ASPG, ANK_REP_REGION domain-containing protein in Cavia porcellus [H0W0T5]

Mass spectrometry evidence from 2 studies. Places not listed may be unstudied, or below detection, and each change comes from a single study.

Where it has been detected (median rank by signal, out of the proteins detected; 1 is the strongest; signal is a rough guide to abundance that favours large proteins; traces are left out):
- sclera [no. 610 of 6100 (1 study)]
- choroid [no. 970 of 6700 (1 study)]

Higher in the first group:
- left ventricle free wall of guinea pig hearts | aortic constriction plus isoproterenol heart failure vs sham control | 1.3-fold (n=4)